XBCP3 – At1g09850 in Arabidopsis thaliana [Q0WVJ5]

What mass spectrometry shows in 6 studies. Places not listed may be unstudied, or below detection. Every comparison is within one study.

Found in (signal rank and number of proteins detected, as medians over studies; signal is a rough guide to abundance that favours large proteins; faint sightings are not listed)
• mature pollen	rank 720 of 3700 (1 study)
• leaf trichomes	rank 520 of 940 (1 study)
• leaf	rank 1500 of 3700 (1 study)
• shoot	rank 1900 of 3700 (1 study)
• whole plant	rank 4600 of 10000 (1 study)

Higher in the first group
• var1-1 mutant vs wild type, under cold stress at 12 °C — whole Arabidopsis thaliana plants — 2× (n=3)
• proUBQ10::sfGFP-MfnG (OMY-producing) vs wild type — shoots of 14-day-old Arabidopsis thaliana seedlings grown on MS Gelzan plates — 1.5× (n=3)